Title: fray Non-specific serine/threonine protein kinase in Drosophila melanogaster

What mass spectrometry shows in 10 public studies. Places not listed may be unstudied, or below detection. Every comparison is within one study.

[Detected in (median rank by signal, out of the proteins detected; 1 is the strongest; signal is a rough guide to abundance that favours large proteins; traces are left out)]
testis [rank 1200 of 5700 (1 study)]
head [rank 1300 of 5300 (3 studies, 1000 to 1600)]
midgut [rank 950 of 2400 (1 study)]
whole body [rank 1200 of 3100 (3 studies, 1200 to 1700)]
S2R+ cells [rank 1500 of 4200 (1 study)]
prepupa [rank 2100 of 6900 (1 study)]

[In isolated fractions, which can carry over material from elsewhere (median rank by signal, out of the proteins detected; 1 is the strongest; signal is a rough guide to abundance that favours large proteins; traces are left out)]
L2-4 cells, final pellet [rank 270 of 3300 (1 study)]